## Zyg-11 family member B, cell cycle regulator (Zyg11b), Rattus norvegicus

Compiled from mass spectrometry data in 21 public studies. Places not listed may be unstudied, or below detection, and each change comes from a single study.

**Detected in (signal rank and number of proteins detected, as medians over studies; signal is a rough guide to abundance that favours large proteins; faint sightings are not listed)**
spinal cord — #1900 of 6700 (2 studies, 1700 to 2200)
astrocytes — #1600 of 3700 (1 study)
cortical neurons — #2200 of 4700 (1 study)
INS-1E cells — #3300 of 10000 (1 study)
frontal cortex — #2800 of 5800 (2 studies, 2500 to 3000)
heart left ventricle — #2400 of 3900 (1 study)
heart primordium — #3400 of 7200 (1 study)
hippocampus — #3900 of 8500 (2 studies, 3300 to 4600)
heart — #3500 of 6500 (2 studies, 2900 to 4100)
medial prefrontal cortex — #2900 of 4500 (1 study)
left atrium — #3400 of 5600 (1 study)
brain — #3600 of 6100 (2 studies, 2600 to 4700)
right atrium — #3500 of 5700 (1 study)
neurointermediate lobe of pituitary — #4000 of 7400 (2 studies, 3600 to 4400)
cerebellum molecular layer — #3400 of 5100 (1 study)
primitive heart tube — #4000 of 7100 (1 study)
left ventricle — #3600 of 5400 (1 study)

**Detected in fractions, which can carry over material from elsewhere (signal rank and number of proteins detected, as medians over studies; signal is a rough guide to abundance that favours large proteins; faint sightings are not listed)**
INS-1E cells, cytoplasm — #1900 of 6800 (1 study)
INS-1E cells, nucleus — #2800 of 9300 (1 study)

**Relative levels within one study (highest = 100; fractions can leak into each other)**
fractions of INS-1E cells: cytoplasm 100, nucleus 61, whole 48, membranes 22

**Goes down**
thapsigargin 200 nM (16 h) vs untreated [rat INS-1E insulinoma cells]: 1.3x (n=2)
thapsigargin 200 nM (24 h) vs untreated [rat INS-1E insulinoma cells]: 1.4x (n=2)

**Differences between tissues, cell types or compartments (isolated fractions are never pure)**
cytoplasm vs total lysate [Rattus norvegicus INS-1E cells]: 1.6x higher (n=3)
membrane fraction vs total lysate [Rattus norvegicus INS-1E cells]: 2.6x lower (n=3)
right atrium vs right ventricle [heart tissue of rats]: 1.7x higher (n=3)